## Greb1l – GREB1-like protein, Mus musculus [B9EJV3]

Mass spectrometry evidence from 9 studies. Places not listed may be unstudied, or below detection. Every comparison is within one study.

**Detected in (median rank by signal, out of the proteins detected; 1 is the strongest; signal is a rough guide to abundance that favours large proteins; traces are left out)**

* retinal progenitor cells | #880 of 4700 (1 study)
* gastruloids | #1600 of 4400 (1 study)
* somites | #2300 of 7500 (1 study)
* embryo | #2300 of 5700 (1 study)
* anterior presomitic mesoderm | #2700 of 7500 (1 study)
* head | #2700 of 5800 (1 study)
* cortical GFP-negative cells | #3200 of 4700 (1 study)
* posterior presomitic mesoderm | #4500 of 7400 (1 study)

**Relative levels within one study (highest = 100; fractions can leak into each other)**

* somites 100, anterior presomitic mesoderm 79, posterior presomitic mesoderm 21

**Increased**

* 120 h vs 0 h, in mouse embryonic stem cell-derived gastruloids: quantified only in 120 h (n=3)
* 96 h vs 0 h, in mouse embryonic stem cell-derived gastruloids: quantified only in 96 h (n=3)
* Tmed6 knockdown vs control, in mouse MIN6 pancreatic beta-cells: 1.5× (n=4)
* zygotene vs leptotene spermatocytes, in sorted male germ cells from mouse testis: 2.1× (n=3)

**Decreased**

* Elp3 knockout vs control, both DMSO, in mouse EPP2 pancreatic cancer cells with doxycycline-induced Cas9: 1.7× (n=5)
* Ctu1 knockout vs control, both with 50 nM rapamycin, in mouse EPP2 pancreatic cancer cells with doxycycline-induced Cas9: 1.6× (n=5)
* Elp3 knockout vs control, both with 50 nM rapamycin, in mouse EPP2 pancreatic cancer cells with doxycycline-induced Cas9: 1.9× (n=5)
* 6-AN/Cys@ZIF-8 (24 h) vs untreated, in mouse Hepa1-6 hepatoma cells: quantified only in control (n=4)

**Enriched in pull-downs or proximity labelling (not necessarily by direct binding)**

* BirA*-LSD1 pull-down vs BirA*-NLS, retinoic acid for 66 h, in streptavidin pull-downs from mouse embryonic stem cells stably expressing BirA* fusion proteins: quantified only in LSD1 66 h (n=4)

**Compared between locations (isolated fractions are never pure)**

* GFP-positive interneurons vs GFP-negative cells, both sham, in Mus musculus: 1.6× higher (n=6)
* BFP-positive vs reporter-negative cells, in FACS-sorted cells from mouse embryonic stem cell-derived gastruloids: 14× lower (n=3)
* RFP-positive vs reporter-negative cells, in FACS-sorted cells from mouse embryonic stem cell-derived gastruloids: 1.6× lower (n=3)
* posterior PSM vs anterior PSM, in Mus musculus: 3.6× lower (n=3)